# Homo sapiens HPGD 15-hydroxyprostaglandin dehydrogenase [NAD(+)]

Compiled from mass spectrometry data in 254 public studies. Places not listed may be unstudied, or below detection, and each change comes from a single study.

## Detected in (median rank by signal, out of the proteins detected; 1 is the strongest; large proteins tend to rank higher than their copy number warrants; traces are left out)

• skin-derived mast cells [no. 72 of 4100 (1 study)]
• HEL cells [no. 93 of 5500 (1 study)]
• skin mast cells [no. 82 of 2900 (1 study)]
• adipose tissue mast cells [no. 110 of 3000 (1 study)]
• MDA-MB-415 cells [no. 170 of 4000 (1 study)]
• MEG-01 cells [no. 280 of 7300 (2 studies, 190 to 370)]
• TT cells [no. 420 of 8100 (1 study)]
• bronchial epithelial cells [no. 300 of 3700 (1 study)]
• endometrium [no. 320 of 4000 (1 study)]
• UT-7 cells [no. 440 of 5900 (1 study)]
• skin organoid epidermis [no. 500 of 7100 (1 study)]
• urinary bladder [no. 370 of 3100 (2 studies, 140 to 610)]
• urothelial cells [no. 670 of 7500 (1 study)]
• urothelial cells (Homo sapiens with BK polyomavirus) [no. 690 of 7500 (1 study)]
• HCCLM3 cells [no. 650 of 5800 (1 study)]
• jejunal enterocytes [no. 760 of 6200 (1 study)]
• HEL92.1.7 cells [no. 770 of 5800 (1 study)]
• SET-2 cells [no. 790 of 5900 (1 study)]
• organotypic epidermis [no. 860 of 6700 (1 study)]
• MKN cells [no. 520 of 2200 (1 study)]
• liver spheroids [no. 860 of 5900 (1 study)]
• ileum [no. 680 of 3500 (1 study)]
• MKN45 cells [no. 600 of 2400 (1 study)]
• liver [no. 940 of 4700 (19 studies, middle half 750 to 1100)]
• primary hepatocytes [no. 960 of 4900 (3 studies, 730 to 990)]
• MOLT-16 cells [no. 800 of 3400 (1 study)]
• jejunal mucosa [no. 1100 of 6400 (1 study)]
• epidermis [no. 610 of 1900 (1 study)]
• hepatocytes [no. 890 of 3500 (7 studies, 620 to 1300)]
• intestine [no. 760 of 2600 (1 study)]
• stratum corneum [no. 900 of 3500 (1 study)]
• A549 cells [no. 1200 of 6200 (30 studies, middle half 750 to 1700)]
• TEX cells [no. 1400 of 6800 (1 study)]
• A549 cells (Homo sapiens with Influenza B virus) [no. 1200 of 5300 (1 study)]
• intestinal organoid monolayers (Homo sapiens with microbial community) [no. 1400 of 6300 (1 study)]
• lung alveoli [no. 720 of 1700 (1 study)]
• A549 cells (Homo sapiens with Influenza A virus) [no. 1500 of 7100 (4 studies, 900 to 2600)]
• esophagus [no. 1200 of 4600 (4 studies, 720 to 2000)]
• PC-3 cells [no. 1500 of 6900 (7 studies, 400 to 4900)]
• hepatocyte spheroids [no. 1000 of 3200 (3 studies, 670 to 1200)]
• ileal surface epithelium [no. 590 of 1100 (1 study)]
• SW48 cells [no. 1100 of 3400 (1 study)]
• HaCaT cells [no. 1500 of 6200 (4 studies, 900 to 4100)]
• placenta barrier model [no. 1600 of 7000 (1 study)]
• skin [no. 1200 of 3700 (5 studies, 940 to 1700)]
• activated CD4+ T cells [no. 1200 of 3400 (1 study)]
• SW480 cells [no. 2000 of 8500 (3 studies, 1300 to 3900)]
• placenta [no. 970 of 2000 (2 studies, 590 to 1300)]
• fibroblastic foci [no. 1100 of 2700 (1 study)]
• induced hepatocytes [no. 1700 of 5900 (1 study)]
• glomerulus [no. 940 of 1900 (1 study)]
• 22Rv1 cells [no. 1600 of 5200 (5 studies, 1300 to 3800)]
• colon goblet cells [no. 1800 of 6800 (1 study)]
• iris [no. 1200 of 2800 (1 study)]
• decidua [no. 1000 of 1900 (1 study)]
• colorectal tumor [no. 2100 of 8000 (2 studies, 1400 to 2900)]
• urine [no. 1100 of 2100 (4 studies, 230 to 1200)]
• HCC827 cells [no. 1700 of 4500 (2 studies, 670 to 2700)]
• A549-ACE2 cells (Homo sapiens with Severe acute respiratory syndrome-related coronavirus) [no. 1900 of 5700 (1 study)]
• RT-112 cells [no. 1300 of 2600 (1 study)]
• A549-ACE2 cells (Homo sapiens with Severe acute respiratory syndrome coronavirus 2) [no. 2000 of 5700 (1 study)]
• pancreatic cancer cells [no. 2100 of 6300 (1 study)]
• esophageal epithelium [no. 1300 of 2500 (1 study)]
• trophectoderm-like cells [no. 2500 of 8600 (1 study)]
• bile [no. 1200 of 2000 (2 studies, 1100 to 1300)]
• SUIT-2.028 cells [no. 1100 of 1700 (1 study)]
• melanoma [no. 2400 of 7300 (3 studies, 1700 to 2500)]
• hematopoietic stem cells [no. 1600 of 3500 (1 study)]
• HepaRG cells [no. 1300 of 2000 (2 studies, 1100 to 1500)]
• hepatocyte-like cells [no. 1600 of 3300 (1 study)]
• colon [no. 1900 of 4600 (4 studies, 1100 to 2900)]
• T cells [no. 1800 of 4200 (2 studies, 1800 to 1900)]
• HPAF-II cells [no. 2000 of 4900 (1 study)]
• A549 cells (Homo sapiens with Severe acute respiratory syndrome coronavirus 2) [no. 1800 of 4100 (4 studies, 810 to 2200)]
• lung [no. 1800 of 4000 (8 studies, middle half 1500 to 2300)]
• Huh7 cells (Homo sapiens with SARS coronavirus) [no. 2300 of 6500 (1 study)]
• AGS cells [no. 2100 of 5300 (3 studies, 1000 to 2200)]
• transplanted colon organoids [no. 2500 of 6700 (1 study)]
• epidermis of skin equivalent [no. 1800 of 3700 (1 study)]
• VCaP cells [no. 2500 of 6300 (2 studies, 2400 to 2600)]
• pancreatic duct-like organoids [no. 2300 of 5200 (2 studies, 1400 to 3200)]
• OE19 cells [no. 1900 of 3200 (1 study)]
• 451Lu cells [no. 2100 of 4000 (1 study)]
• Caco-2 cells [no. 2300 of 4500 (5 studies, 1100 to 2900)]
• A549-ACE2 cells [no. 2600 of 6000 (2 studies, 1700 to 3500)]
• kidney tubulointerstitium [no. 2900 of 6800 (1 study)]
• nasal epithelium ALI culture [no. 2300 of 4300 (1 study)]
• HT-29 cells [no. 3400 of 9400 (2 studies, 2700 to 4100)]
• Jurkat cells [no. 3100 of 7200 (4 studies, 980 to 5100)]
• lung tumor [no. 3100 of 6800 (2 studies, 2000 to 4200)]
• colon mucosa [no. 2300 of 3700 (4 studies, 1900 to 2800)]
• colon organoids [no. 2600 of 4800 (2 studies, 640 to 4500)]
• H441 cells [no. 3300 of 7700 (2 studies, 3000 to 3600)]
• metastatic pancreatic ductal adenocarcinoma tumor [no. 3200 of 7000 (1 study)]
• Huh7 cells (Homo sapiens with Severe acute respiratory syndrome coronavirus 2) [no. 2500 of 4200 (1 study)]
• A549 cells (Homo sapiens with Simian adenovirus Y25 with Severe acute respiratory syndrome coronavirus 2) [no. 3100 of 6400 (1 study)]
• DLD-1 cells [no. 3200 of 6600 (5 studies, 1500 to 6000)]
• Huh7 cells (Homo sapiens with MERS coronavirus) [no. 3300 of 6900 (1 study)]
• embryoid bodies [no. 2700 of 4700 (1 study)]
• Caco-2 cells (Homo sapiens with Severe acute respiratory syndrome coronavirus 2) [no. 2900 of 5100 (4 studies, 2600 to 3300)]
• rectal cancer [no. 2600 of 4000 (1 study)]
• kidney tubules [no. 2900 of 5000 (1 study)]
• nasal epithelium ALI culture (Homo sapiens with Severe acute respiratory syndrome coronavirus 2) [no. 2700 of 4300 (1 study)]
• MCF7 cells [no. 3900 of 8400 (2 studies, 2900 to 4800)]
• microglia [no. 3600 of 7200 (1 study)]
• HAP1 cells [no. 4200 of 9000 (2 studies, 2900 to 5500)]
• trophoblast stem cells [no. 3200 of 5200 (2 studies, 2600 to 3800)]
• kidney [no. 3500 of 5400 (2 studies, 3000 to 3900)]
• CD8+ CAR-T cells [no. 3800 of 6400 (1 study)]
• MEL202 R625G-DEG cells [no. 4200 of 7900 (1 study)]
• Calu-3 cells (Homo sapiens with Severe acute respiratory syndrome coronavirus 2) [no. 4100 of 7400 (1 study)]
• liver metastasis [no. 4100 of 7000 (1 study)]
• EGI-1 cells [no. 3800 of 5800 (1 study)]
• A549-hACE2 cells [no. 4100 of 6700 (1 study)]
• Huh7 cells [no. 4600 of 8200 (5 studies, 2800 to 7600)]
• breast [no. 4200 of 6600 (2 studies, 3400 to 5000)]
• gastric cancer cell lines [no. 4500 of 7500 (1 study)]
• HPAC cells [no. 4100 of 6100 (1 study)]
• AsPC-1 cells [no. 4300 of 6700 (1 study)]
• A549-hACE2 cells (Homo sapiens with Severe acute respiratory syndrome coronavirus 2) [no. 4400 of 6700 (1 study)]
• pancreatic neuroendocrine neoplasm [no. 4500 of 7000 (1 study)]
• embryonic stem cells [no. 4900 of 8100 (2 studies, 4500 to 5300)]
• pancreas [no. 4300 of 6200 (1 study)]
• colorectal cancer organoids [no. 4400 of 6200 (1 study)]
• jejunal enteroids [no. 4700 of 6700 (1 study)]
• PSN1 cells [no. 5500 of 8900 (1 study)]
• head and neck squamous cell carcinoma tumor [no. 6100 of 9200 (1 study)]
• induced pluripotent stem cells [no. 6300 of 9600 (1 study)]
• LS180 cells [no. 7200 of 11000 (1 study)]
• iPSC-derived cardiomyocytes [no. 7500 of 11000 (1 study)]

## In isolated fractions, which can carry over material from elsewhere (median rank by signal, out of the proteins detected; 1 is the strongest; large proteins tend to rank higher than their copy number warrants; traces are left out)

• MEG-01 cells, secretome [no. 350 of 2300 (1 study)]
• gastric mucus, mucus [no. 260 of 970 (1 study)]
• urine, extracellular vesicles [no. 420 of 1700 (6 studies, 120 to 580)]
• LoVo cells, culture medium [no. 550 of 2100 (1 study)]
• A549 cells, late endosomes (Homo sapiens with Influenza A virus) [no. 1100 of 7200 (1 study)]
• COLO 205 cells, culture medium [no. 620 of 2200 (1 study)]
• A549 cells, early endosomes (Homo sapiens with Influenza A virus) [no. 1400 of 7400 (1 study)]

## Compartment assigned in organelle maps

• cytoplasm [liver]
• cytosol [HaCaT cells]

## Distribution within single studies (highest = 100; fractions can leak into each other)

• prostate cancer cell lines 100, large intestine cancer cell lines 32, biliary tract cancer cell lines 31, liver cancer cell lines 28, down to pleura cancer cell lines 11
• HCC1569 cells 100, LCC2 cells 41, HCC1954 cells 12, BT-549 cells 11, down to SK-BR-3 cells 7
• hepatocytes 100, Kupffer cells 8
• embryoid bodies 100, embryonic stem cells 22, foreskin fibroblasts 22
• UT-7 cells 100, HEL92.1.7 cells 57, SET-2 cells 55, RS4;11 cells 1, down to KG-1 cells 1
• MOLT-16 cells 100, MOLT-17 cells 55, CCRF-CEM cells 22, COG-LL-317 cells 18, down to COG-LL-394h cells 1
• TT cells 100, SU.86.86 cells 1
• HuH-6 cells 100, HuH-1 cells 12, Hep3B cells 9, HLF cells 8, down to PH5CH hepatocytes 2
• A549 cells 100, K562 cells 1, Jurkat cells 1, MCF7 cells 1
• Huh-6 cells 100, HuH-1 cells 12, Hep3B cells 9, HLF cells 8, down to PH5CH cells 2

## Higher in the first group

• human 22Rv1 prostate cancer cells vs human RWPE-1 benign prostate epithelial cells | 22Rv1 prostate cancer cells vs benign RWPE-1 cells, both in MEM | 1.5x (n=3)
• human A549 lung adenocarcinoma cells expressing ACE2 and H2B-mRFP, infected with SARS-CoV-2 | MDM2 knockout vs non-targeting control, both infected with SARS-CoV-2 | 1.6x (n=4)
• human A549 lung adenocarcinoma cells | dexamethasone (1 µM, 48 h) vs untreated | 2.1x (n=4)
• human Calu-3 cells | SARS-CoV-2 infection (24 h) vs mock | 1.3x (n=3)
• differentiated epithelial cells of human colon organoids grown in vitro vs stem cells of human colon organoids grown in vitro | differentiated cells vs stem cells | 1.9x (n=3)
• embryoid bodies differentiated from human H9 embryonic stem cells vs human H9 embryonic stem cells | embryoid body differentiation vs undifferentiated stem cells | 3.2x (n=3)
• embryoid bodies differentiated from human HS980 embryonic stem cells vs human HS980 embryonic stem cells | embryoid body differentiation vs undifferentiated stem cells | 4.4x (n=3)
• esophageal biopsies from humans | Barrett's esophagus vs normal esophagus | 6.1x (n=5)
• microdissected parenchymal regions of pancreas from pancreatic ductal adenocarcinoma patients | neoplastic parenchyma vs histologically healthy acinar parenchyma | 21x (n=9)
• CD34-positive hematopoietic stem cells from mobilized peripheral blood of healthy donors, expanded in vitro | 14 days on 2D polystyrene vs day 0 | 4.1x (n=4)
• CD34-positive hematopoietic stem cells from mobilized peripheral blood of healthy donors, expanded in vitro | 14 days on 3D PDMS scaffolds vs day 0 | 6.4x (n=4)
• human Hep3B hepatoma cells with endogenous PNPLA3 (HiBiT-tagged) | PNPLA3-I148M vs wild-type PNPLA3 | 1.5x (n=8)
• human HL-60 clone 15 cells | sodium butyrate (0.5 mM, 5 days) vs undifferentiated | 4.5x (n=4)
• human HL-60 clone 15 cells | sodium butyrate plus IL-5 (5 days) vs undifferentiated | 13x (n=4)
• human HL-60 clone 15 cells | IL-5 added to sodium butyrate vs sodium butyrate alone | 3x (n=4)
• induced hepatocytes differentiated from human iPSCs in culture vs human induced pluripotent stem cells | induced hepatocytes vs iPSCs, both control | quantified only in iHep control (n=5)
• human Ff-I01 iPSCs differentiated into hepatocyte-like cells in 2D culture | day 11 of differentiation vs day 0 iPSCs | 3.3x (n=3)
• human Ff-I01 iPSCs differentiated into hepatocyte-like cells in 2D culture | day 13 of differentiation vs day 0 iPSCs | 2.7x (n=3)
• human Ff-I01 iPSCs differentiated into hepatocyte-like cells in 2D culture | day 17 of differentiation vs day 0 iPSCs | 59x (n=2)
• human Ff-I01 iPSCs differentiated into hepatocyte-like cells in 2D culture | day 21 of differentiation vs day 0 iPSCs | 150x (n=3)
• human jejunal enteroids derived from adult stem cells | apical-out suspension culture vs Matrigel culture, both in differentiation medium for 6 days | 160x (n=4)
• human K562 chronic myeloid leukemia cells and their imatinib-resistant derivative ImR | imatinib-resistant ImR vs parental K562, both drug-free | 10x (n=4)
• human LNCaP cells grown in charcoal-stripped serum medium | 10 nM R1881 vs ethanol vehicle | 28x (n=3)
• monocyte-derived myeloid cells from healthy human blood donors | CAF-induced MDSC vs immature dendritic cells | quantified only in CAF-induced MDSC (n=3)
• human OCI-Ly8 diffuse large B cell lymphoma cells | DOT1L inhibitor vs DMSO | 1.9x (n=4)
• human OCI-Ly8 diffuse large B cell lymphoma cells | DOT1L inhibitor plus EZH2 inhibitor vs DMSO | 2.2x (n=4)
• pancreatic cells differentiated in vitro from human embryonic stem cell line HUES8 | day 59 duct-like organoids vs day 13 pancreatic progenitors | 4.1x (n=3)
• human PC3 prostate cancer cells vs human RWPE-1 benign prostate epithelial cells | PC3 prostate cancer cells vs benign RWPE-1 cells, both in MEM | 6.9x (n=3)
• proteinase K-resistant amyloid-enriched pellet from human RT4 bladder cancer cells | formic acid vs water resuspension of the pellet | 6.5x (n=3)
• in vitro differentiated human SGBS adipocytes | 10 µM TBBPS vs DMSO (4 days) | quantified only in TBBPS 10 µM 4d (n=4)
• in vitro differentiated human SGBS adipocytes | 10 µM TBBPS vs DMSO (8 days) | quantified only in TBBPS 10 µM 8d (n=4)
• in vitro differentiated human SGBS adipocytes | 10 µM TCBPS vs DMSO (8 days) | quantified only in TCBPS 10 µM 8d (n=4)
• human thymus tissue | type B3 thymoma vs type A thymoma | 6.4x (n=5)
• human VCaP prostate cancer cells after 2 days in hormone-deprived medium | 1 nM R1881 for 14 h vs DMSO | 1.9x (n=3)
• human VCaP prostate cancer cells after 2 days in hormone-deprived medium | 1 nM R1881 for 28 h vs DMSO | 2.4x (n=3)

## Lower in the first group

• human A549 lung carcinoma cells (lysate) | actinomycin D + nutlin-3a vs untreated | 5.6x (n=3)
• human A549 cells | PR8 wild-type influenza A virus infection vs mock | 2x (n=6)
• human A549 cells | PR8 virus with NS1 F103/M106 infection vs mock | 2.3x (n=6)
• human A549 lung epithelial cells | A. baumannii outer membrane vesicles (100 μg/ml, 3 h) vs PBS | 2.1x (n=5)
• human A549 cells | influenza A virus infection (18 h) vs mock | 1.6x (n=3)
• human A549 lung epithelial cells carrying an ISG15-promoter Renilla reporter (AIR cells) | IFN-beta deltaS13 10x vs mock | 2.1x (n=3)
• human A549-ACE2 cells | SARS-CoV-2 infection (24 h) vs mock | 1.5x (n=4)
• human A549-ACE2 cells | tubercidin vs DMSO, SARS-CoV infected | 1.9x (n=4)
• human A549-ACE2 cells | tubercidin vs DMSO, SARS-CoV-2 infected | 1.8x (n=4)
• human A549-ACE2 cells | SARS-CoV-2 infection (24 h) vs uninfected | 1.8x (n=2)
• extracellular vesicles isolated from human amniotic fluid | term vs second trimester gestation | 1.6x (n=6)
• human Caco-2 cells | TNFa-mix vs untreated | 2.9x (n=6)
• human Caco-2 cells | SARS-CoV-2 infection (24 h) vs mock | 1.9x (n=3)
• colon tissue from colorectal cancer patients | colorectal cancer tumor vs adjacent normal tissue | 3x (n=45)
• colorectal adenocarcinoma tissue of colorectal cancer patients vs colonic mucosa of colorectal cancer patients | colorectal adenocarcinoma vs matched benign colonic mucosa | 8.8x (n=15)
• human HaCaT keratinocyte cell pellets | IL-1β vs vehicle control | 8.2x (n=5)
• human HaCaT keratinocyte cell pellets | TNF-α vs vehicle control | 41x (n=5)
• differentiated human HepaRG hepatocyte-like cells | low-dose deoxynivalenol vs DMSO vehicle | 3.8x (n=4)
• differentiated human HepaRG hepatocyte-like cells | high-dose deoxynivalenol vs DMSO vehicle | quantified only in DMSO control (n=4)
• immature hepatocytes (day 16 of differentiation) derived from human embryonic stem cells | HNF4A DNA-binding domain deletion vs wild type, at day 16 | 3.3x (n=4)
• human Huh7 hepatoma cells | 10 mM FAC with copper vs untreated | 1.7x (n=4)
• liver tissue from patients with hepatocellular carcinoma | hepatocellular carcinoma tumor vs adjacent non-tumor tissue | 3.2x (n=124)
• liver tissue of hepatocellular carcinoma patients | hepatocellular carcinoma tumor vs matched adjacent non-tumor tissue | 7.2x (n=8)
• formalin-fixed paraffin-embedded liver tissue from patients with hepatocellular carcinoma | lymphocyte-rich hepatocellular carcinoma vs adjacent normal tissue | 2.6x (n=13)
• immune cell-depleted cell pellets (tumor, hepatocyte and stromal cells) from liver tissue of patients with hepatocellular carcinoma | hepatocellular carcinoma tumor vs adjacent non-tumorous liver | 4.4x (n=29)
• RIPA-soluble protein fraction of human liver tissue | severe alcohol-related hepatitis vs healthy liver | 4.2x (n=11)
• RIPA-soluble protein fraction of human liver tissue | severe alcohol-related hepatitis vs alcohol-related cirrhosis | 3.2x (n=12)
• human LNCaP prostate cancer cells vs human RWPE-1 benign prostate epithelial cells | LNCaP prostate cancer cells vs benign RWPE-1 cells, both in MEM | 5x (n=3)
• lung tissue of non-small cell lung cancer patients | lung tumor vs normal tumor-adjacent tissue | 2.7x (n=25)
• early-stage non-small cell lung cancer tumours | squamous cell carcinoma vs adenocarcinoma | 2x (n=32)
• early-stage non-small cell lung cancer tumours | large cell carcinoma vs adenocarcinoma | 1.9x (n=22)
• early-stage non-small cell lung cancer tumours | large cell neuroendocrine carcinoma vs adenocarcinoma | 2.3x (n=10)
• human MCF7 breast cancer cells | tamoxifen-resistant (TAMR) vs parental, both serum-starved and unstimulated | quantified only in parental 0 min (n=3)
• human MCF7 breast cancer cells | long-term estrogen deprivation vs parental regular medium | 6.4x (n=3)
• human MEG-01 megakaryoblastic cells | wild-type FLI1 overexpression vs empty vector | 1.6x (n=4)
• human melanoma cells (total cell lysate) | cytokine treatment vs untreated | 5.2x (n=3)
• primary human nasal epithelial cells differentiated at air-liquid interface | SARS-CoV-2 infection (72 h) vs mock infection | 1.6x (n=6)
• human RWPE-1 benign prostate epithelial cells | KSFM vs MEM culture medium in RWPE-1 cells | 2.3x (n=3)
• human SW620 colorectal adenocarcinoma cells vs human SW480 colorectal adenocarcinoma cells | SW620 vs SW480 cells | 1.7x (n=3)
• in vitro stimulated primary human T cells | chronic vs acute stimulation at day 8 | 3.5x (n=3)

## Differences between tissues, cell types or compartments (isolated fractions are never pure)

• laser-capture microdissected formalin-fixed lung tissue from humans | epithelium overlying fibroblastic foci vs IPF alveoli | 13x lower (n=11)
• Homo sapiens | fibroblastic focus vs adjacent alveoli | 6.2x lower (n=6)
• Homo sapiens | hepatic stellate cells vs hepatocytes | quantified only in Hepatocytes (n=3)
• Homo sapiens | liver sinusoidal endothelial cells vs hepatocytes | quantified only in Hepatocytes (n=3)

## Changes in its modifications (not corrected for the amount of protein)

• S174 phosphorylation (P15428): human skin-derived mast cells cultured from skin | SCF (30 min) vs untreated | 1.8x lower (n=3)
• S174 phosphorylation (P15428): human skin-derived mast cells cultured from foreskin tissue | SCF (30 min) vs untreated | 1.8x lower (n=3)